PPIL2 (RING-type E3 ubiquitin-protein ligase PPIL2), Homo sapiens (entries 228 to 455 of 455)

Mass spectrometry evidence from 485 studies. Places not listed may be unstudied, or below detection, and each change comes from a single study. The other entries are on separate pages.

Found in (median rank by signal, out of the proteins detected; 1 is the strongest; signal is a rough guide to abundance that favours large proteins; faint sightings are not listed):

• brain endothelial cells: #4400 of 8500 (1 study)
• A549 cells: #4100 of 7300 (15 studies, middle half 3000 to 4500)
• SKOV3-IP1 cells: #3800 of 6300 (1 study)
• BLM cells: #4200 of 7700 (1 study)
• SK-BR-3 cells: #3600 of 5600 (1 study)
• LP-1 cells: #4300 of 8100 (1 study)
• HUVEC: #4400 of 8500 (3 studies, 2800 to 4500)
• LPS141 cells: #4400 of 8200 (1 study)
• HCT-15 cells: #3500 of 5400 (1 study)
• prostate cancer cells: #4700 of 9600 (1 study)
• A431 cells: #4300 of 8000 (2 studies)
• NCI-H1975 cells: #4300 of 7900 (1 study)
• SW480 cells: #4200 of 7400 (6 studies, 3300 to 5400)
• PNT1A cells: #3500 of 5300 (1 study)
• pluripotent stem cells: #3600 of 5600 (1 study)
• KM12SM cells: #4000 of 6700 (1 study)
• UM-UC-3 cells: #3500 of 5200 (1 study)
• transplanted colon organoids: #4000 of 6700 (1 study)
• bone marrow plasma cells: #3800 of 5900 (1 study)
• KM12L4a cells: #3700 of 5600 (1 study)
• QBI-293 cells: #4100 of 7000 (1 study)
• kidney tubular epithelial cells: #4700 of 9200 (1 study)
• hESC-derived organoids: #4100 of 7200 (1 study)
• cortical organoids: #3800 of 6100 (1 study)
• SK-N-BE(2) cells: #4000 of 6600 (2 studies, 3600 to 4400)
• metastatic pancreatic ductal adenocarcinoma tumor: #4100 of 7000 (1 study)
• LNCaP cells: #4000 of 6300 (3 studies, 2700 to 4000)
• cultured cancer cells: #4600 of 8300 (1 study)
• ARPE-19 cells: #4500 of 8300 (1 study)
• H441 cells: #4400 of 7700 (2 studies, 4000 to 4800)
• luminal progenitor cells: #3800 of 5800 (1 study)
• brain microvascular endothelial cells: #4000 of 6300 (2 studies, 3100 to 4900)
• LGG275 astrocytoma cells: #3700 of 5300 (1 study)
• lung endothelial cells: #4700 of 8500 (1 study)
• HEL cells: #3700 of 5500 (1 study)
• kidney endothelial cells: #4700 of 8500 (1 study)
• gastric cancer cell lines: #4400 of 7500 (1 study)
• HCCLM3 cells: #3900 of 5800 (1 study)
• JeKo-1 cells: #3800 of 5500 (1 study)
• OVCAR-8 cells: #4100 of 6600 (1 study)
• MCF10A cells: #4600 of 8400 (2 studies, 3900 to 5400)
• KCNR cells: #4800 of 8700 (1 study)
• BT-20 cells: #4600 of 8100 (1 study)
• iPSC-derived myoblasts: #3900 of 5700 (1 study)
• Ewing sarcoma cells: #4400 of 7300 (1 study)
• A549 cells (Homo sapiens with Influenza A virus): #4900 of 8800 (2 studies, 4500 to 5200)
• differentiated neural progenitor cells: #4000 of 5900 (1 study)
• NCI-H2030 cells: #4100 of 6200 (1 study)
• thoracic aorta: #4300 of 6800 (1 study)
• tumor pericytes: #3900 of 5600 (1 study)
• LS174T cells: #4000 of 6000 (1 study)
• cardiac organoids: #4200 of 6600 (1 study)
• lung: #5200 of 9800 (2 studies, 4800 to 5600)
• glioblastoma cells: #4900 of 8700 (2 studies, 3300 to 6500)
• 2-cell embryo: #4100 of 6100 (1 study)
• liver endothelial cells: #4900 of 8400 (1 study)
• T-ALL cells: #4600 of 7500 (1 study)
• cancer-associated fibroblasts: #4300 of 6400 (1 study)
• PEO1 cells: #4300 of 6300 (1 study)
• PC-3 cells: #4700 of 7500 (2 studies, 4500 to 4900)
• BJ-5ta cells: #4300 of 6400 (1 study)
• colorectal tumor: #5400 of 10000 (1 study)
• TT cells: #4900 of 8100 (1 study)
• neural stem cells: #5000 of 8400 (2 studies, 4100 to 5900)
• PANC-1 cells: #4600 of 7200 (4 studies, 3700 to 5300)
• cardiac endothelial cells: #5000 of 8400 (1 study)
• THP-1 macrophages: #4600 of 7100 (1 study)
• LS1034 cells: #4900 of 7900 (1 study)
• LX-2 cells: #4700 of 7300 (2 studies, 4400 to 5000)
• kidney tubulointerstitium: #4600 of 6800 (1 study)
• patient-derived tumoroids: #4600 of 6600 (1 study)
• exocrine pancreas: #4600 of 6700 (1 study)
• mammary xenograft tumor (Homo sapiens with Mus musculus): #5100 of 8100 (1 study)
• PSN1 cells: #5400 of 8900 (1 study)
• endothelial colony forming cells: #5300 of 8300 (1 study)
• induced neurons: #5000 of 7600 (3 studies, 2500 to 6400)
• blood outgrowth endothelial cells: #5300 of 8300 (1 study)
• lentoid bodies: #5400 of 8700 (1 study)
• dermal fibroblasts: #5000 of 7500 (2 studies, 4300 to 5800)
• MDA-MB-231 cells: #5400 of 8500 (6 studies, 3800 to 6200)
• THP-1 macrophages (Homo sapiens with Vaccinia virus): #5000 of 7200 (1 study)
• ovarian tumor: #5000 of 7300 (1 study)
• IMR-90 cells: #5200 of 7500 (1 study)
• prefrontal cortex: #5600 of 8500 (1 study)
• iPSC-derived dopaminergic neurons: #6000 of 8800 (1 study)

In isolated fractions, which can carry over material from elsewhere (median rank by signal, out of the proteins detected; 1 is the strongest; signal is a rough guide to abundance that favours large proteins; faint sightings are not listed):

• K562 cells, lysosomes: #56 of 3700 (1 study)
• K562 cells, lysosomal insoluble fraction: #260 of 3600 (1 study)
• K562 cells, NP-40-soluble fraction: #830 of 5400 (1 study)
• Huh7 cells, nucleus: #920 of 4200 (1 study)
• fibroblasts, nucleus (Homo sapiens with Murine respirovirus): #1400 of 6600 (1 study)
• fibroblasts, nucleus: #1400 of 6600 (1 study)
• HEK293 cells, chromatin: #1300 of 4500 (1 study)

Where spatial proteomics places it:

• nucleus: U2OS cells, NCI-H1568 cells, NCI-H1975 cells, NCI-H2009 cells, NCI-H727 cells, Flp-In 293 cells, CFBE41o- cells

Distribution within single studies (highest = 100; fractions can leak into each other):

• HCC1954 cells 100, SK-BR-3 cells 89, LCC2 cells 85, HCC70 cells 77, down to HCC1937 cells 56
• MDA-MB-453 cells 100, HCC2157 cells 82, HCC1599 cells 80, MDA-MB-468 cells 71, down to HCC1937 cells 47
• embryoid bodies 100, induced pluripotent stem cells 86, foreskin fibroblasts 56
• ML-2 cells 100, OCI-AML5 cells 97, KG-1a cells 87, SD-1 cells 83, down to Mono-Mac-6 cells 28
• KYSE-270 cells 100, COR-L24 cells 89, SU.86.86 cells 71, TT cells 43
• induced pluripotent stem cells 100, iPSC-derived endothelial cells 30, HUVEC 27
• SNU-182 cells 100, Hep3B cells 83, Huh7 cells 58, HLF cells 52, down to SNU-387 cells 19
• K562 cells 100, SK-MEL-147 cells 42, NCI-H2030 cells 33, MCF7 cells 31, down to SK-MEL-2 cells 27
• MIA PaCa-2 cells 100, SW1990 cells 96, HPAC cells 63, AsPC-1 cells 59, down to Panc 10.05 cells 18
• K562 cells 100, HepG2 cells 13, A549 cells 12, MCF7 cells 11, down to GAMG cells 4
• SNU-182 cells 100, Hep3B cells 83, Huh7 cells 58, HLF cells 52, down to PH5CH-LTm cells 17
• fractions of neural stem cells: nucleus 100, cytosol 46, whole 45
• K562 cells 100, NOMO-1 cells 34, MOLM-16 cells 29

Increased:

• 22Rv1 prostate cancer cells vs benign RWPE-1 cells, both in MEM — human 22Rv1 prostate cancer cells vs human RWPE-1 benign prostate epithelial cells — 1.6-fold (n=3)
• NS1 G184R vs NS1 G184 virus (dsRNA-binding mutant, F103/M106 background) — human A549 cells — quantified only in dsRBD mutant FM G184R (n=6)
• triple-negative breast tumor vs matched adjacent non-tumor tissue — surgically resected breast tissue from patients with triple-negative breast cancer — 1.5-fold (n=9)
• heat shock vs control — crude chromatin fraction of human HEK293 cells — 1.5-fold (n=3)
• MLN4924 vs DMSO in complete medium — human HEK293T cells — 1.7-fold (n=4)
• iPSC 201B7 vs parental dermal fibroblasts — human induced pluripotent stem cells 201B7 vs human dermal fibroblasts HDF1388 in culture — 2.5-fold (n=3)
• co-culture with neural progenitor cells vs spheroids alone — human MCF-7 breast cancer cells FACS-sorted from 3D spheroids — 1.3-fold (n=4)

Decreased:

• 6 Gy irradiation (48 h) vs untreated, in PBRM1 knockout cells — human 1BR3-hTERT immortalized fibroblasts — 1.3-fold (n=2)
• PeS-9 (4 µM, 48 h) vs DMSO vehicle — human 22Rv1 prostate cancer cells — 2.5-fold (n=3)
• CR-1-31-B (10 nM, 36 h) vs DMSO — human A375 melanoma cells — 1.9-fold (n=4)
• CR-1-31-B (10 nM, 36 h) vs DMSO — BRAF-inhibitor-resistant human A375R melanoma cells selected with PLX4032 — 1.7-fold (n=4)
• EBV infection (14 days) vs uninfected — primary B cells isolated from human peripheral blood and cultured — 1.4-fold (n=3)
• EBV infection (28 days) vs uninfected — primary B cells isolated from human peripheral blood and cultured — 1.5-fold (n=3)
• prototypic OROV BeAn infection vs mock — brain organoids derived from human induced pluripotent stem cells — 1.8-fold (n=3)
• novel reassortant OROV infection vs mock — brain organoids derived from human induced pluripotent stem cells — 2-fold (n=3)
• cortical organoids (IDMA medium) vs undifferentiated iPSCs — 10-week cortical organoids differentiated from human induced pluripotent stem cells vs human induced pluripotent stem cells (UCLiOO017-A-1 line) — 1.9-fold (n=3)
• covalent PIN1 inhibitor CL41 vs DMSO — cultured human cells — 1.4-fold (n=2)
• covalent PIN1 inhibitor CL71 vs DMSO — cultured human cells — 1.4-fold (n=2)
• Barrett's esophagus vs normal esophagus — esophageal biopsies from humans — 2.8-fold (n=5)
• 5 µM FRB44 vs untreated — patient-derived GNS166 glioma stem cells cultured as adherent neural stem cell cultures — 2.1-fold (n=4)
• 5 µM FRB56 vs untreated — patient-derived GNS166 glioma stem cells cultured as adherent neural stem cell cultures — 2.3-fold (n=4)
• gefitinib-resistant HCC827/GR vs parental HCC827 — human HCC827 lung adenocarcinoma cells — 1.7-fold (n=3)
• indisulam (24 h) vs DMSO — human HCT116 cells — 1.9-fold (n=6)
• CSC-enriched spheroids in serum-free 3D culture vs adherent parental cells in serum-containing medium — human HCT116 colorectal cancer cells — 5.6-fold (n=3)
• BI03058451 (1 µM, 24 h) vs DMSO — human HEK293 cells — 1.4-fold (n=3)
• cycloheximide (100 µg/ml, 24 h) vs DMSO — human HEK293 cells — 1.5-fold (n=3)
• CC-885 (1 µM, 24 h) vs DMSO — human HEK293 cells — 1.4-fold (n=3)
• COX6B1 knockout vs wild type — human HEK293 cells — 1.8-fold (n=3)
• ATP5F1B knockout vs wild type — human HEK293 cells — 1.6-fold (n=3)
• vaccinia virus 12 h vs 18 h mock — human HFFF-TERT fibroblasts — 1.3-fold (n=3)
• vaccinia virus 18 h vs 18 h mock — human HFFF-TERT fibroblasts — 1.4-fold (n=3)
• MVA infection (12 h) vs mock-infected — human HFFF-TERT telomerase-immortalised foreskin fibroblasts — 1.6-fold (n=2)
• MVA infection (18 h) vs mock-infected — human HFFF-TERT telomerase-immortalised foreskin fibroblasts — 1.8-fold (n=2)
• MVA infection with cytosine arabinoside (18 h) vs mock-infected — human HFFF-TERT telomerase-immortalised foreskin fibroblasts — 1.7-fold (n=2)
• PHD2 and GSTP1 double knockout vs control — human HT29 colorectal cancer cells — 1.6-fold (n=3)
• replicative senescent vs proliferative, both ATP-supplemented — NP-40-insoluble fraction of human IMR90 lung fibroblasts — 1.6-fold (n=4)
• Inflachromene (5 days) vs untreated — proliferative early-passage human IMR90 lung fibroblasts — 2.1-fold (n=3)
• DMAG-17 (3 days) vs untreated — proliferative early-passage human IMR90 lung fibroblasts — 1.5-fold (n=3)
• Ngn2-induced neurons (18 days) vs hiPSCs — human hiPSC-derived Ngn2-induced neurons vs human hiPSCs — 2-fold (n=2)
• day 6 vs day 0 of neuronal differentiation — H9 human embryonic stem cells differentiating into induced neurons by NGN2 induction — 1.3-fold (n=2)
• day 8 vs day 0 of neuronal differentiation — H9 human embryonic stem cells differentiating into induced neurons by NGN2 induction — 1.5-fold (n=2)
• day 10 vs day 0 of neuronal differentiation — H9 human embryonic stem cells differentiating into induced neurons by NGN2 induction — 1.4-fold (n=2)
• day 12 vs day 0 of neuronal differentiation — H9 human embryonic stem cells differentiating into induced neurons by NGN2 induction — 1.3-fold (n=2)
• day 7 of neuronal induction vs undifferentiated iPSCs — human iPSC-derived cells carrying doxycycline-inducible NGN2, cultured feeder-free — 2.2-fold (n=3)
• day 14 of neuronal induction vs undifferentiated iPSCs — human iPSC-derived cells carrying doxycycline-inducible NGN2, cultured feeder-free — 2.4-fold (n=3)
• iPSC-derived endothelial cells (day 21) vs undifferentiated iPSCs — human iPSC-derived endothelial cells vs human induced pluripotent stem cells — 3-fold (n=3)
• day 17 of differentiation vs day 0 — human induced pluripotent stem cells differentiated into keratinocytes in culture — 1.9-fold (n=5)
• day 7 of neuronal differentiation vs undifferentiated iPSCs — human KOLF2.1J iPSCs differentiated into neurons in culture — 1.6-fold (n=5)
• day 10 of neuronal differentiation vs undifferentiated iPSCs — human KOLF2.1J iPSCs differentiated into neurons in culture — 1.7-fold (n=5)
• day 14 of neuronal differentiation vs undifferentiated iPSCs — human KOLF2.1J iPSCs differentiated into neurons in culture — 2.1-fold (n=5)
• day 21 of neuronal differentiation vs undifferentiated iPSCs — human KOLF2.1J iPSCs differentiated into neurons in culture — 2.5-fold (n=5)
• day 28 of neuronal differentiation vs undifferentiated iPSCs — human KOLF2.1J iPSCs differentiated into neurons in culture — 2.8-fold (n=5)
• day 21 of differentiation vs day 0 iPSCs — human Ff-I01 iPSCs differentiated into hepatocyte-like cells in 2D culture — 1.6-fold (n=3)
• PMA vs untreated, in SNORD127-inactivated cells — human K562 cells with SNORD127 gene inactivated — 1.9-fold (n=3)
• PMA vs untreated, in SNORD98-inactivated cells — human K562 cells with SNORD98 gene inactivated — 1.6-fold (n=4)
• PMA vs untreated, in SNORD91A-inactivated cells — human K562 cells with SNORD91A gene inactivated — 1.6-fold (n=4)
• heat shock (0 h recovery) vs mock shock — NP-40-soluble proteins of human K562 cells — 1.5-fold (n=3)
• heat shock (1 h recovery) vs mock shock — NP-40-soluble proteins of human K562 cells — 1.5-fold (n=3)
• heat shock (2 h recovery) vs mock shock — NP-40-soluble proteins of human K562 cells — 1.5-fold (n=3)
• heat shock (3 h recovery) vs mock shock — NP-40-soluble proteins of human K562 cells — 1.5-fold (n=3)
• ATP6V1E1 knockdown vs non-targeting control — lysosomes isolated by Lyso-IP from human K562 CRISPRi cells (total lysosomal extract) — 2.4-fold (n=3)
• 10-fold excess cysteine vs complete medium (24 h) — human K562 cells — 2-fold (n=4)
• differentiation day 2 (48 h) vs proliferating myoblasts (day -1) — immortalized human KM155C25 skeletal muscle satellite cells — 1.3-fold (n=3)
• differentiation day 3 (72 h) vs proliferating myoblasts (day -1) — immortalized human KM155C25 skeletal muscle satellite cells — 1.4-fold (n=3)
• differentiation day 4 (96 h) vs proliferating myoblasts (day -1) — immortalized human KM155C25 skeletal muscle satellite cells — 1.4-fold (n=3)
• compound T (48 h) vs DMSO — human LNCaP cells — 1.5-fold (n=3)
• day 15 of differentiation vs day 0, wild type — human LUHMES cells differentiated towards neurons in culture — 2.7-fold (n=3)
• tamoxifen-resistant (TAMR) vs parental, both serum-starved and unstimulated — human MCF7 breast cancer cells — 1.5-fold (n=3)
• palbociclib (7 days) vs DMSO, in serum-containing medium — human MDA-MB-231 breast cancer cells — 1.6-fold (n=2)
• palbociclib (7 days) vs DMSO, serum-free medium for the last 24 h — human MDA-MB-231 breast cancer cells — 1.5-fold (n=3)
• M1 polarization (LPS + IFN-gamma) vs M2 polarization (IL-4 + IL-13) — in vitro polarized macrophages derived from blood monocytes of healthy donors — quantified only in M2 macrophages (n=3)
• IFN-γ (48 h) vs no IFN-γ, both with negative control siRNA — human NCI-H1944 lung adenocarcinoma cells — 1.3-fold (n=3)
• wheldone (1 µM, 24 h) vs DMSO — human OV231 ovarian cancer cells — 1.6-fold (n=3)
• PRLX-93936 (500 nM, 10 h) vs DMSO — human PANC-1 pancreatic cancer cells — 1.8-fold (n=3)
• RMC-7977 (168 h) vs DMSO — human PANC-1 pancreatic cancer cells — 1.5-fold (n=3)
• day 59 duct-like organoids vs day 13 pancreatic progenitors — pancreatic cells differentiated in vitro from human embryonic stem cell line HUES8 — 1.5-fold (n=3)
• 5 uM brequinar (7 days) vs DMSO — human PaTu-8902 pancreatic cancer cells — 1.6-fold (n=3)
• ZNF217 knockout vs wild type — human RC-K8 lymphoma cell clones — 1.5-fold (n=4)
• day 3 vs day 0 of neuronal induction, 2D culture — human ReNcell neural stem cells differentiated into neurons — 1.4-fold (n=2)
• day 8 vs day 0 of neuronal induction, 2D culture — human ReNcell neural stem cells differentiated into neurons — 1.8-fold (n=2)
• day 18 vs day 0 of neuronal induction, 2D culture — human ReNcell neural stem cells differentiated into neurons — 1.6-fold (n=2)
• day 3 vs day 0 of neuronal induction, 3D culture — human ReNcell neural stem cells differentiated into neurons — 1.3-fold (n=2)
• differentiation for 10 days vs undifferentiated, wild type — human SH-SY5Y neuroblastoma cells — 1.8-fold (n=3)
• chronic vs acute stimulation at day 8 — in vitro stimulated primary human T cells — 2.8-fold (n=3)
• MVA infection (12 h) vs mock-infected (12 h) — PMA-differentiated human THP-1 macrophages — 1.5-fold (n=2)
• MVA infection with cytosine arabinoside (12 h) vs mock-infected (12 h) — PMA-differentiated human THP-1 macrophages — 1.5-fold (n=2)
• 32 °C vs 37 °C in non-silencing control cells — human U-2 OS osteosarcoma cells — 1.8-fold (n=4)
• DON plus prostratin vs untreated — human U937 promonocytic cells — 1.3-fold (n=3)
• aging vs control — human WI-38 fibroblast cells — 2.5-fold

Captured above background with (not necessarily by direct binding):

• BirA*-ARGLU1 pull-down vs BirA* alone, both vehicle-treated — BioID streptavidin pull-downs of BirA*-ARGLU1 from human Flp-In T-REx 293 cells vs streptavidin pull-downs of BirA* control from human Flp-In T-REx 293 cells — quantified only in ARGLU1 vehicle (n=2)
• BirA*-CAPAM pull-down vs BirA* alone — streptavidin BioID pull-downs from human HEK293 T-REx Flp-In cells — quantified only in CAPAM bait (n=3)
• SRBD1-HA pull-down vs parental cells without HA tag — anti-HA pull-downs from formaldehyde-crosslinked human HAP1 cells — 2.1-fold (n=4)
• EHMT2-BirA*Flag pull-down vs BirA*Flag alone — streptavidin pull-downs from human HEK293 cells — 3.5-fold (n=3)
• tLT330-BirA*Flag pull-down vs BirA*Flag alone — streptavidin pull-downs from human HEK293 cells — 3.8-fold (n=3)
• organic solvent extraction followed by Ti4+-IMAC capture vs total cell lysate — human 293T cells — 27-fold (n=3)
• organic solvent extraction of cross-linked nucleic acid-protein complexes vs total cell lysate — human 293T cells — 6.5-fold (n=3)
• Flag-p62 pull-down vs empty vector pull-down — anti-Flag pull-downs from human HEK293T cells — 21-fold (n=3)
• APEX2-lamin A fusion vs free APEX2 — streptavidin pull-downs of biotinylated proteins from live human HEK293T cells expressing APEX2 constructs — 2.3-fold (n=4)
• EV RNA-tagged pull-down vs control, 3 h co-incubation — RNA-binding protein pull-downs from human Jurkat T cells co-incubated with EVs from RBE cells — 3.7-fold (n=3)
• StcE E447D pull-down vs unenriched lysate — StcE E447D mucin pull-downs from human K562 leukemia cell lysate vs human K562 leukemia cell lysate — 7.4-fold (n=3)
• AS25 monobody pull-down vs HA4 Y87A control monobody pull-down — streptavidin pull-downs with biotinylated monobodies from human K562 cell lysate — 3.2-fold (n=3)
• C/EBPα p42-BirA vs BirA alone — neutravidin pull-downs of biotinylated proteins from human NB4 cells expressing BirA ligase — 5.1-fold (n=8)
• C/EBPα p30-BirA vs BirA alone — neutravidin pull-downs of biotinylated proteins from human NB4 cells expressing BirA ligase — 3.7-fold (n=4)
• anti-PCGF6 pull-down vs rabbit IgG, DMSO-treated cells — RIME pull-downs from human OCI-Ly7 lymphoma cells — quantified only in PCGF6 DMSO (n=4)
• TurboID-PML wild type vs TurboID alone, both with arsenic trioxide — streptavidin pull-downs from human U2OS cell lines stably expressing TurboID constructs — quantified only in PML WT ATO (n=3)

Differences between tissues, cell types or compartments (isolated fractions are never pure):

• blood outgrowth endothelial cells vs umbilical vein endothelial cells, both untreated — Homo sapiens — 1.5-fold lower (n=3)
• nucleus vs cytosol, resting cells — Homo sapiens CD4+ T cells — 3.5-fold higher (n=3)
• nucleus vs cytoplasm in mock-infected cells — Homo sapiens cultured cells — 16-fold higher (n=4)
• fibroblasts vs iPSCs — Homo sapiens — 1.5-fold lower (n=3)
• foreskin fibroblasts vs H9 embryonic stem cells — Homo sapiens — 1.4-fold lower (n=3)
• nuclear fraction vs cytoplasmic fraction — Homo sapiens HEK293F cells — 8.2-fold higher (n=4)
• HUVECs vs iPSCs — Homo sapiens — 3.5-fold lower (n=3)
• KURAMOCHI vs CAOV3 cells — Homo sapiens — 3.2-fold lower (n=6)
• CD44-negative GLAST-negative oligodendrocyte-like cells vs CD44-positive GLAST-positive astrocyte-like cells — sorted cells of the IDH1-mutant astrocytoma-derived line LGG275 after growth factor withdrawal — 1.7-fold higher (n=3)
• nucleus vs whole cell input — human neural stem cells — 2-fold higher (n=4)
• nucleus vs cytosol — human neural stem cells — 2.2-fold higher (n=4)

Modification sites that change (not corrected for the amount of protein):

• K235 acetylation (Q13356): MS-275 (3 µM, 6 h) vs untreated — human HAP1 cells — 1.4-fold higher (n=3)
• K235 acetylation (Q13356): MS-275 (3 µM, 24 h) vs untreated — human HAP1 cells — 1.6-fold higher (n=3)
• K482 acetylation (Q13356): MS-275 (3 µM, 24 h) vs untreated — human HAP1 cells — 1.3-fold lower (n=3)
• K482 acetylation (Q13356): KANSL2 knockout vs wild type — human JJN3 multiple myeloma cells — 1.4-fold lower (n=4)
• K490 acetylation (Q13356): MS-275 (3 µM, 24 h) vs untreated — human HAP1 cells — 1.4-fold lower (n=3)
• S519 phosphorylation (Q13356): vvDD-IL2 vaccinia virus infection vs mock — human PANC-1 pancreatic carcinoma cells — 2.4-fold higher (n=4)